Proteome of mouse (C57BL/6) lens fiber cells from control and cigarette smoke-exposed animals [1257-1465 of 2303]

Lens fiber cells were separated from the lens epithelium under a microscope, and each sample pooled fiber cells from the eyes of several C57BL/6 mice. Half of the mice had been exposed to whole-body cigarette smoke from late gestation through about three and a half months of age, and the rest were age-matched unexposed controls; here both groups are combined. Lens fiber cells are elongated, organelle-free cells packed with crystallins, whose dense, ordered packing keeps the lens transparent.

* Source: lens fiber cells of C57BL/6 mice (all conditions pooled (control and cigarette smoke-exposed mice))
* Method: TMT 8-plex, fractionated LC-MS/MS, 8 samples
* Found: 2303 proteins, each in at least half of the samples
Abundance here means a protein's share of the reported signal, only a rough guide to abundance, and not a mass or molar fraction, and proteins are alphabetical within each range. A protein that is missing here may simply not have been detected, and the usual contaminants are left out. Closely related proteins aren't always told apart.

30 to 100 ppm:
* 0610009B22Rik MCG6979, isoform CRA_a
* 186
* Aasdhppt L-aminoadipate-semialdehyde dehydrogenase-phosphopantetheinyl transferase
* Abhd4 Protein ABHD4
* Abraxas2 BRISC complex subunit Abraxas 2
* Acyp1 Acylphosphatase
* Ahcyl1 S-adenosylhomocysteine hydrolase-like protein 1
* Ap3d1 AP-3 complex subunit delta-1
* Appl2 DCC-interacting protein 13-beta
* Aqp5 Aquaporin-5
* Arf2 ADP-ribosylation factor 2
* Arih2 E3 ubiquitin-protein ligase ARIH2
* Atg101 Autophagy-related protein 101
* Atg4b Cysteine protease
* Atp5f1c ATP synthase F(1) complex subunit gamma, mitochondrial
* Atp5mf ATP synthase F(0) complex subunit f, mitochondrial
* Bag6 Large proline-rich protein BAG6
* Bcl2l13 Bcl-2-like protein 13
* Bcs1l Mitochondrial chaperone BCS1
* Ca14 Carbonic anhydrase 14
* Calcoco1 Calcium-binding and coiled-coil domain-containing protein 1
* Ccdc124 Coiled-coil domain-containing protein 124
* Cdipt CDP-diacylglycerol--inositol 3-phosphatidyltransferase
* Cdk4 Cyclin-dependent kinase 4
* Chmp1b1 Charged multivesicular body protein 1B1
* Clta Clathrin light chain
* Cmas Cytidine monophospho-N-acetylneuraminic acid synthetase
* Commd2 COMM domain-containing protein 2
* Cope Coatomer subunit epsilon
* Copg1 Coatomer subunit gamma-1
* Copz1 Coatomer subunit zeta-1
* Crygf Gamma-crystallin F
* Csde1 Cold shock domain-containing protein E1
* Cstf1 Cleavage stimulation factor subunit 1
* Dazap1 DAZ associated protein 1, isoform CRA_b
* Ddost Dolichyl-diphosphooligosaccharide--protein glycosyltransferase 48 kDa subunit
* Dhps Deoxyhypusine synthase
* Dip2c Disco-interacting protein 2 homolog C
* Dmtn Dematin
* Dnaaf5 Dynein axonemal assembly factor 5
* Dnaja1 DnaJ homolog subfamily A member 1
* Dnajb1 DnaJ homolog subfamily B member 1
* Dock7 Dedicator of cytokinesis protein 7
* Drg2 Developmentally-regulated GTP-binding protein 2
* Eef1e1 Eukaryotic translation elongation factor 1 epsilon-1
* Eif4a3 Eukaryotic initiation factor 4A-III
* Eif4h Eukaryotic translation initiation factor 4H
* Eipr1 EARP and GARP complex-interacting protein 1
* Eloc Elongin-C
* Erlin2 Erlin-2
* Fbxo25 F-box only protein 25
* Fibp Acidic fibroblast growth factor intracellular-binding protein
* Flad1 FAD synthase
* Folr1 Folate receptor alpha
* G3bp2 Ras GTPase-activating protein-binding protein 2
* Gabarapl2 Gamma-aminobutyric acid receptor-associated protein-like 2
* Gcn1 Stalled ribosome sensor GCN1
* Gcsh Glycine cleavage system H protein, mitochondrial
* Gga1 ADP-ribosylation factor-binding protein GGA1
* Ggps1 Geranylgeranyl pyrophosphate synthase
* Gm10273 Mitochondrial import inner membrane translocase subunit TIM23
* Gmppa Mannose-1-phosphate guanylyltransferase regulatory subunit alpha
* Gmppb Mannose-1-phosphate guanylyltransferase catalytic subunit beta
* Gmpr2 GMP reductase 2
* Gmps GMP synthase [glutamine-hydrolyzing]
* Gna13 Guanine nucleotide-binding protein subunit alpha-13
* Gne Bifunctional UDP-N-acetylglucosamine 2-epimerase/N-acetylmannosamine kinase
* Gng12 Guanine nucleotide-binding protein subunit gamma
* Gng2 Guanine nucleotide-binding protein G(I)/G(S)/G(O) subunit gamma-2
* Gpm6b Glycoprotein m6b, isoform CRA_g
* Gprc5b G protein-coupled receptor family C group 5 member B variant 2
* H1-2 Histone H1.2
* Hacl1 2-hydroxyacyl-CoA lyase 1
* Hbb-bs Beta-globin
* Hmbs Porphobilinogen deaminase
* Hnrnpr Heterogeneous nuclear ribonucleoprotein R
* Hsf4 Heat shock factor protein 4
* Hspa2 Heat shock-related 70 kDa protein 2
* Hsph1 Heat shock protein 105 kDa
* Iah1 Isoamyl acetate-hydrolyzing esterase 1 homolog
* Irgq Immunity-related GTPase family Q protein
* Itpk1 Inositol-tetrakisphosphate 1-kinase
* Kctd10 BTB/POZ domain-containing adapter for CUL3-mediated RhoA degradation protein 3
* Kif21a Kinesin-like protein KIF21A
* Kras GTPase KRas
* Lancl2 LanC-like protein 2
* Lgmn Legumain
* Lrrc20 Leucine-rich repeat-containing protein 20
* Lsm6 U6 snRNA-associated Sm-like protein LSm6
* Lypla2 Acyl-protein thioesterase 2
* Lztfl1 Leucine zipper transcription factor-like protein 1
* Map1s Microtubule-associated protein 1S
* Map2k4 Dual specificity mitogen-activated protein kinase kinase 4
* Mapk10 Mitogen-activated protein kinase
* Mapre3 Microtubule-associated protein RP/EB family member 3
* Mat2b Methionine adenosyltransferase 2 subunit beta
* Mblac2 Acyl-coenzyme A thioesterase MBLAC2
* Mesd LRP chaperone MESD
* Mlec Malectin
* Mlf2 Myeloid leukemia factor 2
* Mocs3 Adenylyltransferase and sulfurtransferase MOCS3
* Myo18a Unconventional myosin-XVIIIa
* Naa10 N-alpha-acetyltransferase 10
* Nadk2 NAD kinase 2, mitochondrial
* Nagk N-acetyl-D-glucosamine kinase
* Nampt Nicotinamide phosphoribosyltransferase
* Nanp N-acylneuraminate-9-phosphatase
* Napg Gamma-soluble NSF attachment protein
* Ndufb11 NADH dehydrogenase [ubiquinone] 1 beta subcomplex subunit 11, mitochondrial
* Nme1 Nucleoside diphosphate kinase A
* Nqo1 NAD(P)H dehydrogenase [quinone] 1
* Nt5c3b 7-methylguanosine phosphate-specific 5'-nucleotidase
* Nt5m 5'(3')-deoxyribonucleotidase, mitochondrial
* Ntpcr Cancer-related nucleoside-triphosphatase homolog
* Nudt16 U8 snoRNA-decapping enzyme
* Nudt21 Cleavage and polyadenylation specificity factor subunit 5
* Nudt5 ADP-sugar pyrophosphatase
* Ociad1 OCIA domain-containing protein 1
* Osbpl11 Oxysterol-binding protein
* Osgep Probable tRNA N6-adenosine threonylcarbamoyltransferase
* Otud6b Deubiquitinase OTUD6B
* P4hb Protein disulfide-isomerase
* Pacs2 Phosphofurin acidic cluster sorting protein 2
* Parva Alpha-parvin
* Pcnp PEST proteolytic signal-containing nuclear protein
* Pdcd6 Programmed cell death protein 6
* Pex5l PEX5-related protein
* Pggt1b Geranylgeranyl transferase type-1 subunit beta
* Pgm2 Phosphopentomutase
* Pgrmc1 Membrane-associated progesterone receptor component 1
* Phb1 Prohibitin 1
* Phkb Phosphorylase b kinase regulatory subunit beta
* Pin1 Peptidyl-prolyl cis-trans isomerase NIMA-interacting 1
* Pip4k2a Phosphatidylinositol 5-phosphate 4-kinase type-2 alpha
* Pitpnc1 Cytoplasmic phosphatidylinositol transfer protein 1
* Pmm2 Phosphomannomutase 2
* Pon2 Serum paraoxonase/arylesterase 2
* Ppih Peptidyl-prolyl cis-trans isomerase
* Ppp6r1 Serine/threonine-protein phosphatase 6 regulatory subunit 1
* Ppp6r3 SAPS domain family, member 3, isoform CRA_c
* Prkaa2 5'-AMP-activated protein kinase catalytic subunit alpha-2
* Prox1 Prospero homeobox protein 1
* Psmg2 Proteasome assembly chaperone 2
* Pts 6-pyruvoyl tetrahydrobiopterin synthase
* Rab21 Ras-related protein Rab-21
* Rab3a Ras-related protein Rab-3A
* Rab6b Ras-related protein Rab-6B
* Rbm24 RNA-binding protein 24
* Rbmx RNA-binding motif protein, X chromosome
* Rmc1 Regulator of MON1-CCZ1 complex
* Rpa1 Replication protein A subunit
* Rpa2 Replication protein A 32 kDa subunit
* Rps21 Small ribosomal subunit protein eS21
* Rtn4 Reticulon-4
* Sacm1l Phosphatidylinositol-3-phosphatase SAC1
* Sec22b Vesicle-trafficking protein SEC22b
* Sec23ip SEC23-interacting protein
* Setd6 N-lysine methyltransferase SETD6
* Sh3bgrl2 SH3 domain-binding glutamic acid-rich-like protein
* Shc1 SHC-transforming protein 1
* Slc20a2 Sodium-dependent phosphate transporter 2
* Slc25a5 ADP/ATP translocase 2
* Smad2 Mothers against decapentaplegic homolog 2
* Stam Signal transducing adapter molecule 1
* Stambpl1 AMSH-like protease
* Stat5b Signal transducer and activator of transcription 5B
* Stk24 Serine/threonine-protein kinase 24
* Stk35 Serine/threonine-protein kinase 35
* Stx12 Syntaxin-12
* Stx7 Syntaxin-7
* Stxbp3 Syntaxin-binding protein 3
* Sumo3 Small ubiquitin-related modifier
* Sypl1 Synaptophysin-like protein 1
* Tbcel Tubulin-specific chaperone cofactor E-like protein
* Tdrkh Tudor and KH domain-containing protein
* Tecr Gpsn2 protein
* Thtpa Thiamine-triphosphatase
* Thumpd3 tRNA (guanine(6)-N(2))-methyltransferase THUMP3
* Timp3 Metalloproteinase inhibitor 3
* Tmem177 Transmembrane protein 177
* Tmem223 Transmembrane protein 223
* Tnfaip6 Tumor necrosis factor-inducible gene 6 protein
* Tollip Toll-interacting protein
* Tor1aip2 Torsin-1A-interacting protein 2, isoform IFRG15
* Trappc1 Trafficking protein particle complex subunit 1
* Trappc5 Trafficking protein particle complex subunit 5
* Trim9 E3 ubiquitin-protein ligase TRIM9
* Tubal3 Tubulin alpha chain-like 3
* Txndc9 Thioredoxin domain-containing protein 9
* Tyw5 tRNA wybutosine-synthesizing protein 5
* Uba5 Ubiquitin-like modifier-activating enzyme 5
* Ubac1 Ubiquitin-associated domain-containing protein 1
* Ubqln1 Ubiquilin-1
* Ubxn6 UBX domain-containing protein 6
* Uchl5 Ubiquitin carboxyl-terminal hydrolase isozyme L5
* Uox Uricase
* Upp1 Uridine phosphorylase 1
* Usp15 Ubiquitin carboxyl-terminal hydrolase 15
* Usp7 Ubiquitin carboxyl-terminal hydrolase 7
* Vps16 Vacuolar protein sorting 16 (Yeast)
* Vps25 Vacuolar protein-sorting-associated protein 25
* Vps26a Vacuolar protein sorting-associated protein 26A
* Vps26b Vacuolar protein sorting-associated protein 26B
* Vps4a Vacuolar protein sorting-associated protein 4A
* Wdr26 WD repeat-containing protein 26
* Wdr48 WD repeat-containing protein 48
* Wdr77 Methylosome protein WDR77
* Wipi1 WD repeat domain phosphoinositide-interacting protein 1
* Zyx Zyxin